**Protein content of adult mouse testis from Pramel12 heterozygous males (1 to 204 of 8403)**

Whole testes were taken from 4-month-old male mice carrying one deleted copy of Pramel12. These mice served as controls for littermates lacking the gene. PRAMEL12 is a member of the PRAME family of cancer/testis antigens and is needed for spermiogenesis, the final stage of sperm development in which round spermatids condense their chromatin and elongate into sperm.

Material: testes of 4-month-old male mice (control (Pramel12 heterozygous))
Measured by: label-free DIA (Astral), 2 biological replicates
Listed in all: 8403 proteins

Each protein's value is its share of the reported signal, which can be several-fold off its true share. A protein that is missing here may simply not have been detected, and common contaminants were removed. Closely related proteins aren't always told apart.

rank,symbol,protein,abundance (ppm)
1,H2bc1,Histone H2B type 1-A,16000
2,Ldhc,L-lactate dehydrogenase C chain,16000
3,Alb,Albumin,9500
4,Actg1,"Actin, cytoplasmic 2",8200
5,Tuba3a,Tubulin alpha-3 chain,7500
6,Eef1a1,Elongation factor 1-alpha 1,6900
7,Hspa2,Heat shock-related 70 kDa protein 2,6700
8,Hbb-b1,Hemoglobin subunit beta-1,6200
9,Hsp90aa1,Heat shock protein HSP 90-alpha,6200
10,H4c1,Histone H4,6200
11,Tubb4b,Tubulin beta-4B chain,6100
12,Gstm1,Glutathione S-transferase Mu 1,6000
13,Ywhae,14-3-3 protein epsilon,5100
14,Hba,Hemoglobin subunit alpha,5100
15,Calm1,Calmodulin-1,4900
16,Calr,Calreticulin,4700
17,Pebp1,Phosphatidylethanolamine-binding protein 1,4100
18,Hsp90ab1,Heat shock protein HSP 90-beta,4000
19,H2ax,Histone H2AX,3900
20,Gapdh,Glyceraldehyde-3-phosphate dehydrogenase,3900
21,Ppia,Peptidyl-prolyl cis-trans isomerase A,3300
22,Tex101,Testis-expressed protein 101,3200
23,Gpx4,Phospholipid hydroperoxide glutathione peroxidase GPX4,3100
24,Pdia3,Protein disulfide-isomerase A3,3100
25,Hsp90b1,Endoplasmin,3100
26,Hspa5,Endoplasmic reticulum chaperone BiP,3000
27,H3-5,Histone H3.3C,2900
28,Pgp,Glycerol-3-phosphate phosphatase,2800
29,Tuba1c,Tubulin alpha-1C chain,2800
30,Cct8,T-complex protein 1 subunit theta,2600
31,Vcp,Transitional endoplasmic reticulum ATPase,2600
32,Hnrnpa2b1,Heterogeneous nuclear ribonucleoproteins A2/B1,2600
33,Ywhaz,14-3-3 protein zeta/delta,2500
34,Gstm2,Glutathione S-transferase Mu 2,2500
35,Pabpc1,Polyadenylate-binding protein 1,2400
36,Gstm5,Glutathione S-transferase Mu 5,2300
37,Dpep3,Dipeptidase 3,2300
38,Vdac2,Non-selective voltage-gated ion channel VDAC2,2300
39,Odf1,Outer dense fiber protein 1,2200
40,Prdx1,Peroxiredoxin-1,2200
41,Diablo,Diablo IAP-binding mitochondrial protein,2200
42,Rps27a,Ubiquitin-ribosomal protein eS31 fusion protein,2100
43,Ran,GTP-binding nuclear protein Ran,2100
44,Park7,Parkinson disease protein 7 homolog,2000
45,Akr1b1,Aldo-keto reductase family 1 member B1,2000
46,Me1,NADP-dependent malic enzyme,2000
47,Fabp9,Fatty acid-binding protein 9,2000
48,Arf2,ADP-ribosylation factor 2,2000
49,Ptges3,Prostaglandin E synthase 3,2000
50,Fabp3,"Fatty acid-binding protein, heart",2000
51,Pgam2,Phosphoglycerate mutase 2,1900
52,Cfl1,Cofilin-1,1900
53,Hspa8,Heat shock cognate 71 kDa protein,1900
54,Akap4,A-kinase anchor protein 4,1900
55,Pdha2,"Pyruvate dehydrogenase E1 component subunit alpha, testis-specific form, mitochondrial",1900
56,Slc2a3,"Solute carrier family 2, facilitated glucose transporter member 3",1900
57,Tubb3,Tubulin beta-3 chain,1800
58,Trim28,Transcription intermediary factor 1-beta,1800
59,Prdx4,Peroxiredoxin-4,1800
60,Aldh1a1,Aldehyde dehydrogenase 1A1,1800
61,Ldhb,L-lactate dehydrogenase B chain,1800
62,Dbil5,Diazepam-binding inhibitor-like 5,1700
63,Atp5f1a,"ATP synthase F(1) complex subunit alpha, mitochondrial",1700
64,Nme2,Nucleoside diphosphate kinase B,1700
65,Clpb,Mitochondrial disaggregase,1600
66,Pgam1,Phosphoglycerate mutase 1,1600
67,Acyp1,Acylphosphatase-1,1600
68,H2bc26,Histone H2B type 3-B,1600
69,Arf5,ADP-ribosylation factor 5,1600
70,Serpina1d,Alpha-1-antitrypsin 1-4,1600
71,Hnrnpa3,Heterogeneous nuclear ribonucleoprotein A3,1500
72,Pkm,Pyruvate kinase PKM,1500
73,Slc25a31,ADP/ATP translocase 4,1500
74,Ddx5,Probable ATP-dependent RNA helicase DDX5,1500
75,H2bc7,Histone H2B type 1-F/J/L,1500
76,Hspa4l,Heat shock 70 kDa protein 4L,1500
77,Eno1,Alpha-enolase,1500
78,Pfn1,Profilin-1,1400
79,Slc25a5,ADP/ATP translocase 2,1400
80,Pgk2,Phosphoglycerate kinase 2,1400
81,Tuba4a,Tubulin alpha-4A chain,1400
82,Atp5f1b,"ATP synthase F(1) complex catalytic subunit beta, mitochondrial",1400
83,Hint1,Adenosine 5'-monophosphoramidase HINT1,1400
84,Vdac3,Non-selective voltage-gated ion channel VDAC3,1400
85,Eef1g,Elongation factor 1-gamma,1400
86,Hnrnpk,Heterogeneous nuclear ribonucleoprotein K,1400
87,Tubb5,Tubulin beta-5 chain,1400
88,Ak1,Adenylate kinase isoenzyme 1,1300
89,Gsta4,Glutathione S-transferase A4,1300
90,Arl3,ADP-ribosylation factor-like protein 3,1300
91,St13,Hsc70-interacting protein,1300
92,Vim,Vimentin,1300
93,Cox5b,"Cytochrome c oxidase subunit 5B, mitochondrial",1200
94,Cct2,T-complex protein 1 subunit beta,1200
95,Sod1,Superoxide dismutase [Cu-Zn],1200
96,Ube2n,Ubiquitin-conjugating enzyme E2 N,1200
97,Hnrnpc,Heterogeneous nuclear ribonucleoproteins C1/C2,1200
98,Eif4a1,Eukaryotic initiation factor 4A-I,1200
99,Pdia6,Protein disulfide-isomerase A6,1200
100,Rps3,Small ribosomal subunit protein uS3,1200
101,Mtco2,Cytochrome c oxidase subunit 2,1200
102,Cct4,T-complex protein 1 subunit delta,1200
103,Cct6a,T-complex protein 1 subunit zeta,1200
104,Hspa1b,Heat shock 70 kDa protein 1B,1200
105,Fbp1,"Fructose-1,6-bisphosphatase 1",1200
106,Cct3,T-complex protein 1 subunit gamma,1200
107,Hnrnpf,Heterogeneous nuclear ribonucleoprotein F,1200
108,Psma1,Proteasome subunit alpha type-1,1100
109,Dynll1,"Dynein light chain 1, cytoplasmic",1100
110,Dlat,"Dihydrolipoyllysine-residue acetyltransferase component of pyruvate dehydrogenase complex, mitochondrial",1100
111,Sucla2,"Succinate--CoA ligase [ADP-forming] subunit beta, mitochondrial",1100
112,Cox4i1,"Cytochrome c oxidase subunit 4 isoform 1, mitochondrial",1100
113,Rab1a,Ras-related protein Rab-1A,1100
114,Pdhb,"Pyruvate dehydrogenase E1 component subunit beta, mitochondrial",1100
115,Ybx2,Y-box-binding protein 2,1100
116,Art3,Ecto-ADP-ribosyltransferase 3,1100
117,Aldh2,"Aldehyde dehydrogenase, mitochondrial",1100
118,Isyna1,Inositol-3-phosphate synthase 1,1100
119,Nasp,Nuclear autoantigenic sperm protein,1000
120,Vapa,Vesicle-associated membrane protein-associated protein A,1000
121,H1-1,Histone H1.1,1000
122,Tmsb10,Thymosin beta-10,1000
123,H1-2,Histone H1.2,1000
124,Hyou1,Hypoxia up-regulated protein 1,1000
125,Ube2v2,Ubiquitin-conjugating enzyme E2 variant 2,1000
126,Cog2,Conserved oligomeric Golgi complex subunit 2,1000
127,Sccpdh,Saccharopine dehydrogenase-like oxidoreductase,1000
128,Cycs,"Cytochrome c, somatic",990
129,Rsph1,Radial spoke head 1 homolog,990
130,Rplp2,Large ribosomal subunit protein P2,990
131,Tkfc,Triokinase/FMN cyclase,980
132,Cct7,T-complex protein 1 subunit eta,980
133,Eef2,Elongation factor 2,980
134,Pdilt,Protein disulfide-isomerase-like protein of the testis,970
135,Gstm7,Glutathione S-transferase Mu 7,970
136,Dazap1,DAZ-associated protein 1,970
137,Dld,"Dihydrolipoyl dehydrogenase, mitochondrial",960
138,Atp5me,"ATP synthase F(0) complex subunit e, mitochondrial",960
139,Col6a1,Collagen alpha-1(VI) chain,950
140,Suclg1,"Succinate--CoA ligase [ADP/GDP-forming] subunit alpha, mitochondrial",940
141,Lztfl1,Leucine zipper transcription factor-like protein 1,940
142,Nmes1,Normal mucosa of esophagus-specific gene 1 protein,930
143,Atp5if1,"ATPase inhibitor, mitochondrial",920
144,Cnot10,CCR4-NOT transcription complex subunit 10,920
145,Uchl1,Ubiquitin carboxyl-terminal hydrolase isozyme L1,920
146,Srsf3,Serine/arginine-rich splicing factor 3,910
147,Hpx,Hemopexin,910
148,Ddx4,ATP-dependent RNA helicase DDX4,910
149,Tcp1,T-complex protein 1 subunit alpha,910
150,Aldoa,Fructose-bisphosphate aldolase A,910
151,Uqcrc1,"Cytochrome b-c1 complex subunit 1, mitochondrial",900
152,Lgals1,Galectin-1,900
153,Ipo5,Importin-5,900
154,Cs,"Citrate synthase, mitochondrial",900
155,Gnai2,Guanine nucleotide-binding protein G(i) subunit alpha-2,890
156,Prdx6,Peroxiredoxin-6,890
157,Dnpep,Aspartyl aminopeptidase,890
158,Asrgl1,Isoaspartyl peptidase/L-asparaginase,890
159,Mdh2,"Malate dehydrogenase, mitochondrial",880
160,Psap,Prosaposin,880
161,Cct5,T-complex protein 1 subunit epsilon,880
162,Srsf1,Serine/arginine-rich splicing factor 1,870
163,Sord,Sorbitol dehydrogenase,870
164,Srsf5,Serine/arginine-rich splicing factor 5,860
165,Mtch2,Mitochondrial carrier homolog 2,860
166,Hmgcs2,"Hydroxymethylglutaryl-CoA synthase, mitochondrial",860
167,Slc25a4,ADP/ATP translocase 1,860
168,Tubb1,Tubulin beta-1 chain,860
169,Pcbp3,Poly(rC)-binding protein 3,850
170,Hipk4,Homeodomain-interacting protein kinase 4,850
171,Gstp1,Glutathione S-transferase P 1,840
172,Odf2,Outer dense fiber protein 2,840
173,Cyct,"Cytochrome c, testis-specific",840
174,Spa17,Sperm surface protein Sp17,820
175,Ints2,Integrator complex subunit 2,820
176,Fcsk,L-fucose kinase,810
177,Prdx2,Peroxiredoxin-2,810
178,Hnrnpm,Heterogeneous nuclear ribonucleoprotein M,810
179,Ldha,L-lactate dehydrogenase A chain,810
180,Gpi,Glucose-6-phosphate isomerase,810
181,Manf,Mesencephalic astrocyte-derived neurotrophic factor,810
182,Tor1aip1,Torsin-1A-interacting protein 1,800
183,Mpi,Mannose-6-phosphate isomerase,800
184,Ddx39a,ATP-dependent RNA helicase DDX39A,800
185,Fxr1,RNA-binding protein FXR1,800
186,Bhmt,Betaine--homocysteine S-methyltransferase 1,800
187,Hnrnpu,Heterogeneous nuclear ribonucleoprotein U,790
188,Slc25a3,Solute carrier family 25 member 3,790
189,Lancl1,Glutathione S-transferase LANCL1,790
190,Sf3b3,Splicing factor 3B subunit 3,780
191,Rpsa,Small ribosomal subunit protein uS2,780
192,Fkbp1a,Peptidyl-prolyl cis-trans isomerase FKBP1A,780
193,Spaca9,Sperm acrosome-associated protein 9,780
194,Actbl2,Beta-actin-like protein 2,780
195,Ptpa,Serine/threonine-protein phosphatase 2A activator,770
196,Piwil1,Piwi-like protein 1,770
197,Tf,Serotransferrin,760
198,Hnrnpd,Heterogeneous nuclear ribonucleoprotein D0,760
199,Idh1,Isocitrate dehydrogenase [NADP] cytoplasmic,760
200,Hspe1,"10 kDa heat shock protein, mitochondrial",760
201,Spink2,Serine protease inhibitor Kazal-type 2,750
202,Hspd1,"60 kDa heat shock protein, mitochondrial",750
203,Serpina3k,Serine protease inhibitor A3K,750
204,Pcbp2,Poly(rC)-binding protein 2,740

Germ-cell-specific proteins rank near the top, including the testis lactate dehydrogenase LDHC, the chaperone HSPA2, TEX101, DPEP3, FABP9 and the sperm-tail protein ODF1, reflecting how much of the adult testis is spermatocytes and spermatids. Histones such as H2B, H4 and H2AX are also prominent, as expected in a tissue full of developing germ cells. Albumin and hemoglobin are among the most abundant proteins because the tissue contains blood.